NIBAN1, Protein Niban 1 in Homo sapiens (entries 1 to 270 of 812)

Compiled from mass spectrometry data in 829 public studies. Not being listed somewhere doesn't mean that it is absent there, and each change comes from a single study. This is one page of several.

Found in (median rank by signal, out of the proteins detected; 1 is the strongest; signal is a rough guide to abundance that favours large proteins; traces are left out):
  renal proximal tubular epithelial cells (Homo sapiens with BK polyomavirus)  no. 240 of 7500 (1 study)
  renal proximal tubular epithelial cells  no. 240 of 7500 (1 study)
  NCI-H660 cells  no. 280 of 9500 (1 study)
  mature monocyte-derived dendritic cells (Homo sapiens with human herpesvirus 2)  no. 180 of 3800 (1 study)
  mitral valve  no. 180 of 3000 (1 study)
  U251 cells  no. 250 of 5400 (3 studies, 210 to 2500)
  monocyte-derived mature dendritic cells (Homo sapiens with Human alphaherpesvirus 2)  no. 210 of 3900 (1 study)
  mature monocyte-derived dendritic cells  no. 230 of 3800 (1 study)
  iPSC-derived retinal pigment epithelium  no. 320 of 7600 (1 study)
  monocyte-derived mature dendritic cells  no. 230 of 3900 (1 study)
  SeAx cells  no. 240 of 3500 (1 study)
  left atrial appendage  no. 190 of 2200 (1 study)
  infrarenal aorta  no. 200 of 2300 (1 study)
  monocyte-derived mature dendritic cells (Homo sapiens with Human alphaherpesvirus 1)  no. 260 of 3900 (1 study)
  right atrium  no. 310 of 5200 (2 studies, 240 to 390)
  left atrium  no. 310 of 5300 (1 study)
  mesangial cells  no. 360 of 6800 (1 study)
  mature monocyte-derived dendritic cells (Homo sapiens with human herpesvirus 1)  no. 280 of 3800 (1 study)
  retinal pigment epithelium  no. 400 of 7100 (1 study)
  HFFF2 cells  no. 400 of 6700 (1 study)
  fibroblasts (Homo sapiens with human cytomegalovirus)  no. 410 of 6600 (1 study)
  pancreas  no. 260 of 2600 (5 studies, 220 to 370)
  HFFF-TERT fibroblasts  no. 440 of 6900 (2 studies, 380 to 490)
  right atrial appendage  no. 340 of 3900 (1 study)
  umbilical artery  no. 120 of 500 (1 study)
  nasal epithelium ALI culture (Homo sapiens with Severe acute respiratory syndrome coronavirus 2)  no. 360 of 4300 (1 study)
  interventricular septum  no. 410 of 5400 (1 study)
  nasal epithelium ALI culture  no. 370 of 4300 (1 study)
  urinary bladder  no. 390 of 4600 (1 study)
  MDA-MB-231-LM2 cells  no. 430 of 5600 (1 study)
  exocrine pancreas  no. 450 of 5800 (2 studies, 360 to 530)
  pancreatic cancer cells  no. 380 of 4000 (1 study)
  HFFF-TERT fibroblasts (Homo sapiens with Vaccinia virus)  no. 500 of 6900 (2 studies, 430 to 580)
  SK-N-SH cells  no. 350 of 3300 (1 study)
  A-498 cells  no. 540 of 7400 (1 study)
  pleura  no. 480 of 5500 (1 study)
  colon submucosa/wall  no. 370 of 3000 (1 study)
  NCI-H929 cells  no. 620 of 8500 (1 study)
  synovial membrane  no. 570 of 7000 (1 study)
  left ventricle  no. 480 of 5000 (5 studies, 380 to 720)
  heart left ventricle  no. 380 of 3100 (5 studies, 180 to 890)
  SK-N-SH cells (Homo sapiens with Severe acute respiratory syndrome coronavirus 2)  no. 480 of 4600 (1 study)
  HaCaT cells (Homo sapiens with Human alphaherpesvirus 1)  no. 550 of 5800 (1 study)
  right ventricle myocardium  no. 370 of 2600 (1 study)
  U-87 MG cells  no. 620 of 7400 (3 studies, 460 to 970)
  carotid atherosclerotic plaque  no. 400 of 3000 (2 studies, 130 to 670)
  SK-N-SH cells (Homo sapiens with West Nile virus)  no. 420 of 3200 (1 study)
  THP-1 macrophages (Homo sapiens with Vaccinia virus)  no. 640 of 7200 (1 study)
  femoral artery  no. 460 of 3600 (1 study)
  thoracic aorta  no. 630 of 6800 (1 study)
  SK-N-SH cells (Homo sapiens with Japanese encephalitis virus)  no. 440 of 3200 (1 study)
  neutrophils  no. 420 of 2900 (5 studies, 220 to 780)
  temporal artery  no. 510 of 4200 (1 study)
  COR-L24 cells  no. 740 of 8500 (1 study)
  low-density neutrophils  no. 470 of 3200 (1 study)
  H4 cells  no. 590 of 5100 (1 study)
  urothelial cells (Homo sapiens with BK polyomavirus)  no. 710 of 7500 (1 study)
  1BR3-hTERT cells  no. 710 of 7400 (1 study)
  memory T cells  no. 620 of 5500 (1 study)
  circulating osteoprogenitor cells  no. 440 of 2900 (1 study)
  urothelial cells  no. 740 of 7500 (1 study)
  monocyte-derived dendritic cells  no. 400 of 2100 (1 study)
  carotid artery  no. 410 of 2200 (1 study)
  RC-K8 cells  no. 790 of 7800 (1 study)
  CD4+CCR6+ T cells  no. 630 of 5000 (1 study)
  occipital artery  no. 580 of 4200 (1 study)
  sperm  no. 590 of 4000 (7 studies, 110 to 2600)
  appendix  no. 430 of 2000 (1 study)
  HFFF2 cells (Homo sapiens with Human betaherpesvirus 5)  no. 790 of 6800 (1 study)
  muscle-tendon tissue  no. 530 of 3000 (1 study)
  regulatory T cells  no. 550 of 3100 (1 study)
  SK-HEP-1 cells  no. 600 of 3600 (1 study)
  synovial fibroblasts  no. 760 of 6000 (1 study)
  blood neutrophils  no. 580 of 3500 (10 studies, middle half 440 to 820)
  left ventricle myocardium  no. 520 of 2700 (2 studies, 380 to 660)
  nasal mucosa  no. 630 of 4000 (1 study)
  bronchoalveolar lavage fluid  no. 570 of 3300 (2 studies, 300 to 850)
  BT-549 cells  no. 770 of 5900 (4 studies, 210 to 2000)
  SNU-423 cells  no. 860 of 6600 (1 study)
  prostate cancer organoids  no. 900 of 7100 (1 study)
  hepatic stellate cells  no. 900 of 6400 (1 study)
  fibroblasts (Homo sapiens with Murine respirovirus)  no. 970 of 7300 (1 study)
  pancreatic tumor  no. 990 of 7600 (3 studies, 850 to 1500)
  bone marrow mesenchymal stromal cells  no. 790 of 4800 (2 studies, 520 to 1100)
  HFFF-TERT fibroblasts (Homo sapiens with Human betaherpesvirus 5)  no. 960 of 7000 (2 studies, 790 to 1100)
  A673 cells  no. 890 of 5900 (2 studies, 780 to 1000)
  CD8+ T cell clones  no. 630 of 2800 (1 study)
  OCI-AML5 cells  no. 910 of 5900 (1 study)
  heart  no. 670 of 3100 (4 studies, 410 to 950)
  MRC-5 cells (Homo sapiens with Simian adenovirus Y25 with Severe acute respiratory syndrome coronavirus 2)  no. 920 of 5900 (1 study)
  prostate  no. 610 of 2500 (4 studies, 480 to 2200)
  JHOC-5 cells  no. 1000 of 6900 (2 studies, 700 to 1400)
  SKM-1 cells  no. 980 of 6000 (1 study)
  low-grade serous ovarian carcinoma cell lines  no. 930 of 5500 (1 study)
  macrophages  no. 780 of 3600 (2 studies, 720 to 850)
  CD4+ CAR-T cells  no. 930 of 5100 (1 study)
  fibroblasts  no. 1100 of 6800 (5 studies, 770 to 2300)
  proximal tubular epithelial cells  no. 1100 of 6400 (1 study)
  KGN cells  no. 850 of 4100 (3 studies, 820 to 980)
  astrocytes  no. 850 of 4000 (3 studies, 600 to 1900)
  pancreatic stroma  no. 610 of 2000 (1 study)
  exocrine pancreas parenchyma  no. 680 of 2500 (1 study)
  SD-1 cells  no. 1000 of 5700 (1 study)
  1321N1 cells  no. 1400 of 11000 (1 study)
  iPSC-derived astrocytes (Homo sapiens with JC polyomavirus)  no. 1200 of 7600 (1 study)
  A431 cells  no. 1300 of 7900 (3 studies, 1100 to 3200)
  prostate tumor orthograft (Homo sapiens with Mus musculus)  no. 790 of 3000 (1 study)
  intermediate monocytes  no. 940 of 4100 (1 study)
  LN-229 cells  no. 650 of 2000 (2 studies, 490 to 800)
  peripheral blood mononuclear cells  no. 1100 of 6100 (4 studies, 970 to 1700)
  podocytes  no. 760 of 2700 (2 studies, 580 to 930)
  SK-MEL-239 cells  no. 1000 of 4700 (1 study)
  skin-derived mast cells  no. 950 of 4100 (1 study)
  upper respiratory tract swabs (Homo sapiens with Severe acute respiratory syndrome coronavirus 2)  no. 520 of 1200 (1 study)
  lung tumor  no. 1000 of 4700 (5 studies, 750 to 2000)
  fibroblastic foci  no. 780 of 2700 (1 study)
  OPM-2 cells  no. 1400 of 8100 (1 study)
  aortic valve  no. 930 of 3800 (1 study)
  iPSC-derived microglia  no. 1000 of 4800 (4 studies, 640 to 1700)
  monocytes  no. 820 of 2900 (4 studies, 680 to 1700)
  LX-2 cells  no. 1300 of 7300 (2 studies, 1100 to 1500)
  CD8+ CAR-T cells  no. 1200 of 6400 (1 study)
  kidney tubular epithelial cells  no. 1500 of 9200 (1 study)
  RPTEC/TERT1 cells  no. 890 of 3300 (2 studies, 830 to 960)
  olfactory mucosa  no. 890 of 3300 (1 study)
  blood platelets  no. 940 of 3700 (2 studies, 520 to 1400)
  olfactory neuroepithelial cells  no. 850 of 2900 (1 study)
  monocyte-derived macrophages  no. 980 of 3900 (10 studies, middle half 580 to 1000)
  lymphoma cell lines  no. 1500 of 9100 (1 study)
  CHME3 cells  no. 980 of 3800 (1 study)
  vertebra bone marrow  no. 1200 of 5400 (1 study)
  bladder cancer cell lines  no. 1100 of 4900 (1 study)
  activated CD4+ T cells  no. 960 of 3400 (1 study)
  sputum  no. 770 of 2200 (2 studies, 650 to 890)
  skin fibroblasts  no. 1000 of 4100 (9 studies, middle half 880 to 2000)
  ocular surface  no. 660 of 1600 (1 study)
  thyroid  no. 770 of 2200 (1 study)
  visceral adipose tissue  no. 820 of 2500 (1 study)
  MelJuSo cells  no. 1200 of 5000 (2 studies, 850 to 1500)
  skeletal muscle myotubes  no. 980 of 3400 (2 studies, 590 to 1400)
  SW1990 cells  no. 1400 of 7000 (1 study)
  HLE-B3 cells  no. 1200 of 4600 (1 study)
  HaCaT cells  no. 1100 of 3900 (7 studies, 540 to 2800)
  gingival fibroblasts (Homo sapiens with Human alphaherpesvirus 1)  no. 1200 of 5200 (1 study)
  cancer-associated fibroblasts  no. 1400 of 6700 (2 studies, 890 to 1900)
  pelvis bone marrow  no. 1300 of 5500 (1 study)
  BLM cells  no. 1500 of 7700 (1 study)
  HPAC cells  no. 1300 of 6100 (1 study)
  iPSC-derived macrophages  no. 1200 of 4500 (4 studies, 730 to 1400)
  sweat  no. 520 of 920 (2 studies, 520 to 530)
  osteosarcoma cells  no. 1500 of 7100 (1 study)
  Caki-1 cells  no. 720 of 1700 (2 studies, 410 to 1000)
  KMS-34 cells  no. 1200 of 4700 (1 study)
  tear fluid and conjunctival cells  no. 580 of 1100 (1 study)
  pancreatic islets  no. 1200 of 4700 (3 studies, 210 to 2200)
  U1 cells (Homo sapiens with Human immunodeficiency virus 1)  no. 1400 of 6400 (1 study)
  cartilage chondrocytes  no. 980 of 3100 (1 study)
  saliva (microbial community with Homo sapiens)  no. 660 of 1400 (1 study)
  lymphoblastoid cells  no. 1100 of 3600 (2 studies)
  ABC-1 cells  no. 1000 of 3300 (1 study)
  meibomian gland carcinoma cells  no. 1100 of 3800 (1 study)
  myocardium  no. 960 of 2800 (1 study)
  THP-1 cells (Homo sapiens with Semliki Forest virus)  no. 1300 of 4900 (1 study)
  paraganglioma  no. 1100 of 3500 (1 study)
  tear fluid  no. 940 of 2700 (6 studies, 260 to 1300)
  CD34+ hematopoietic stem/progenitor cells  no. 1500 of 7000 (1 study)
  Hs 578T cells  no. 1400 of 5600 (2 studies, 1200 to 1500)
  HFFF-TERT fibroblasts (Homo sapiens with human cytomegalovirus)  no. 1400 of 5800 (1 study)
  skull bone marrow  no. 1200 of 4300 (1 study)
  SW1710 cells  no. 920 of 2500 (1 study)
  WM239A cells  no. 1600 of 7200 (1 study)
  KG-1 cells  no. 1400 of 6000 (1 study)
  AML blasts  no. 1400 of 5800 (2 studies)
  UT-7 cells  no. 1400 of 5900 (1 study)
  RPMI-8226 cells  no. 1500 of 6200 (2 studies, 980 to 2000)
  tonsil  no. 1300 of 5000 (1 study)
  MDA-MB-231 cells  no. 1300 of 4800 (30 studies, middle half 990 to 1600)
  THP-1 cells (Homo sapiens with Mycobacterium marinum)  no. 1100 of 3100 (1 study)
  breast  no. 1300 of 4200 (4 studies, 710 to 2100)
  PLB-985 cells  no. 1500 of 5900 (1 study)
  type 2 skeletal muscle fibers  no. 840 of 1900 (1 study)
  microglia  no. 1700 of 7200 (1 study)
  myospheres  no. 960 of 2500 (1 study)
  Tig120 fibroblasts  no. 1100 of 3500 (1 study)
  Patu-T cells  no. 1000 of 2800 (1 study)
  UM-UC-3 cells  no. 1300 of 4100 (2 studies, 1200 to 1400)
  induced regulatory T cells  no. 1200 of 3500 (1 study)
  head and neck squamous cell carcinoma tumor  no. 1900 of 9200 (1 study)
  valve interstitial cells  no. 1700 of 7600 (1 study)
  colon mucosa  no. 1200 of 3700 (4 studies, 800 to 1400)
  fibroblasts (Homo sapiens with Human betaherpesvirus 5)  no. 1700 of 6900 (1 study)
  SCaBER cells  no. 1500 of 5400 (1 study)
  THP-1 macrophages  no. 1400 of 4800 (8 studies, middle half 990 to 1600)
  CD8+ T cells  no. 980 of 2400 (4 studies, 820 to 1200)
  semen  no. 720 of 1300 (2 studies, 430 to 1000)
  SNU-387 cells  no. 1600 of 6300 (2 studies, 1600 to 1700)
  KM12C cells  no. 1700 of 6800 (1 study)
  tumor  no. 1600 of 6200 (1 study)
  T cells  no. 1300 of 3900 (6 studies, 390 to 1700)
  skin  no. 1200 of 3400 (10 studies, middle half 980 to 1700)
  DAOY cells  no. 1600 of 5900 (2 studies, 1400 to 1800)
  breast tumor  no. 1400 of 4600 (5 studies, 1100 to 2800)
  cytotrophoblast progenitor cells  no. 1100 of 2900 (1 study)
  KM12L4a cells  no. 1600 of 5600 (1 study)
  SUIT-2.028 cells  no. 890 of 1700 (1 study)
  LP-1 cells  no. 1900 of 8100 (1 study)
  SGBS preadipocytes  no. 1100 of 2600 (1 study)
  MRC-5 cells  no. 1500 of 4700 (2 studies, 1200 to 1700)
  LPS141 cells  no. 1700 of 6600 (1 study)
  dermal fibroblasts  no. 1600 of 5300 (10 studies, middle half 1500 to 1600)
  foreskin fibroblasts  no. 1200 of 3000 (3 studies, 330 to 1600)
  pancreatic stellate cells  no. 1400 of 4200 (1 study)
  melanoma  no. 1900 of 7300 (3 studies, 970 to 2000)
  ACH-3P cells  no. 1100 of 2600 (1 study)
  NP/inner annulus fibrosus  no. 690 of 990 (1 study)
  gingival crevicular fluid (Homo sapiens with microbial community)  no. 1100 of 2500 (1 study)
  BxPC-3 cells  no. 1300 of 3400 (2 studies)
  lung  no. 1300 of 3200 (8 studies, middle half 1100 to 1700)
  SCC61 cells  no. 1300 of 3300 (1 study)
  oral squamous cell carcinoma  no. 1500 of 4600 (1 study)
  colon  no. 1500 of 4400 (7 studies, 480 to 2200)
  PL-21 cells  no. 1700 of 5700 (1 study)
  bone marrow stromal stem cells  no. 1400 of 3700 (1 study)
  iPSC-derived myoblasts  no. 1700 of 5700 (1 study)
  BJ-5ta cells  no. 1800 of 6400 (1 study)
  THP-1 cells  no. 1700 of 5500 (14 studies, middle half 1000 to 2300)
  dental pulp stem cells  no. 1500 of 4400 (1 study)
  HEL cells  no. 1700 of 5500 (1 study)
  EOL-1 cells  no. 1800 of 5900 (1 study)
  brown adipocytes  no. 1300 of 3100 (1 study)
  skeletal muscle fibers  no. 1100 of 2400 (4 studies, 560 to 1800)
  T47D cells  no. 1500 of 4200 (6 studies, 1200 to 2000)
  Capan-2 cells  no. 1600 of 4900 (1 study)
  H292 cells  no. 950 of 1700 (1 study)
  SK-MEL-147 cells  no. 2100 of 8000 (1 study)
  T24 cells  no. 2100 of 7700 (2 studies, 810 to 3300)
  MFM223 and MDA-MB-231 cells  no. 2000 of 6900 (1 study)
  bronchial epithelial cells  no. 1600 of 4600 (2 studies, 1200 to 2000)
  glioblastoma cells  no. 2000 of 7200 (3 studies, 1400 to 2600)
  U937 cells  no. 1700 of 5400 (6 studies, 1300 to 2000)
  AML cells  no. 1800 of 5700 (3 studies, 740 to 2800)
  SET-2 cells  no. 1800 of 5900 (1 study)
  MDA-MB-468 cells  no. 1900 of 6200 (4 studies, 1500 to 3000)
  diffuse intrinsic pontine glioma cells  no. 1500 of 4100 (1 study)
  mammary xenograft tumor (Homo sapiens with Mus musculus)  no. 2200 of 8100 (1 study)
  peripheral blood AML blasts  no. 1800 of 5500 (1 study)
  HCA2 fibroblasts  no. 1100 of 2000 (1 study)
  143B cells  no. 1600 of 4500 (1 study)
  honeycomb cyst airway  no. 1400 of 3500 (1 study)
  cultured adipocytes  no. 1900 of 6000 (1 study)
  SK-OV-3 cells  no. 1600 of 4400 (4 studies, 1300 to 2400)
  skin mast cells  no. 1300 of 2900 (1 study)
  mesenchymal stem cells  no. 1700 of 4800 (4 studies, 530 to 3700)
  astrocytes (Homo sapiens with Human immunodeficiency virus 1 with Severe acute respiratory syndrome coronavirus 2)  no. 1800 of 5600 (1 study)
  mural thrombus  no. 1000 of 1700 (1 study)
  uterine fluid  no. 1200 of 2400 (1 study)
  pericytes (Homo sapiens with Severe acute respiratory syndrome coronavirus 2)  no. 2000 of 6500 (1 study)
  HFF-1 cells  no. 1700 of 4700 (4 studies, 1500 to 3500)
  anus  no. 1200 of 2600 (1 study)
  blood serum  no. 900 of 1300 (1 study)
  esophagus  no. 1700 of 4600 (4 studies, 1100 to 2300)
  SaOS-2 cells  no. 1800 of 5400 (2 studies, 1800 to 1900)
  OCI-AML2 cells  no. 1800 of 5200 (2 studies, 1600 to 2000)
  glioma stem cells  no. 2100 of 7000 (3 studies, 2100 to 2400)
  AsPC-1 cells  no. 2000 of 6700 (1 study)
  cultured cancer cells  no. 2300 of 8300 (1 study)
  Huh7 cells  no. 2000 of 6200 (3 studies, 1400 to 5600)
  pericytes (Homo sapiens with Human immunodeficiency virus 1 with Severe acute respiratory syndrome coronavirus 2)  no. 2000 of 6500 (1 study)
  skeletal muscle  no. 1300 of 2600 (12 studies, middle half 1100 to 1400)
  astrocytes (Homo sapiens with Severe acute respiratory syndrome coronavirus 2)  no. 1900 of 5600 (1 study)